**Os04g0674700 4-coumarate--CoA ligase, Oryza sativa [A0A0P0WGJ7]**

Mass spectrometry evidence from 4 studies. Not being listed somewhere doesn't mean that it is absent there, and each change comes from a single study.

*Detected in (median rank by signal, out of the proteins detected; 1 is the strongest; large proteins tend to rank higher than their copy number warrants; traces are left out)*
- seedling	#1900 of 4200 (1 study)
- leaf	#2700 of 7500 (3 studies, 2400 to 3600)

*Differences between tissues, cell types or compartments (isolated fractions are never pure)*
- Oryza sativa; seed vs leaf: 5.5-fold lower (n=3)